Title: Library-matched metabolites in worm bodies of wild-type Caenorhabditis elegans supplemented with serotonin

Wild-type N2 Caenorhabditis elegans were grown with a high, supraphysiological dose of serotonin (5 mM), and the worm bodies were extracted and analysed by liquid chromatography with fragment (MS/MS) spectra. Compounds were named by matching these fragment spectra to reference libraries. In this worm, serotonin is made both in neurons by tryptophan hydroxylase and in non-neuronal tissues by phenylalanine hydroxylase, and much of it ends up as N-acetylserotonin-derived glucosides.

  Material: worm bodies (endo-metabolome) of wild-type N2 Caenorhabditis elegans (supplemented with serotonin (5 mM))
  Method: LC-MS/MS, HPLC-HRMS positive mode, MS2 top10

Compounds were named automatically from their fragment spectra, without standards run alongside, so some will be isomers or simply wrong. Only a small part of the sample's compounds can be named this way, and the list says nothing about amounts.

  5'-Deoxy-5'-(methylsulfinyl)adenosine
  5'-Methylthioadenosine
  Acetylagmatine
  Anthranilic acid
  Biopterin
  cyclo(Tyr-Pro)
  Cysteinylglycine
  Glutamic acid
  N-Acetylglucosamine
  N-Acetylhistidine
  N6-Threonylcarbamoyladenosine
  N8-Acetylspermidine
  Pantothenic acid
  pyroGlu-Pro
  Tyrosine
  Uracil

The matches are mostly common small metabolites, including amino acids, nucleosides such as 5'-methylthioadenosine, acetylated polyamines and pantothenic acid. Biopterin, the oxidized form of the cofactor family used by aromatic amino acid hydroxylases, is among them, and anthranilic acid is a tryptophan breakdown product. Serotonin itself and its known derivatives were not detected by library matching, and because the worms were fed live E. coli, some compounds, such as the diketopiperazine cyclo(Tyr-Pro), may come from the bacterial food.